## NCU03748 Saccharopine dehydrogenase, Neurospora crassa

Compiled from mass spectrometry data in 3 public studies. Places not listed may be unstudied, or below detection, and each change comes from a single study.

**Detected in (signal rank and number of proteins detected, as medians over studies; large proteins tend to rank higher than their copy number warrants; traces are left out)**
* cultured cells  rank 130 of 3200 (2 studies, 130 to 140)
* conidia  rank 220 of 3600 (1 study)
* mycelium  rank 250 of 3600 (1 study)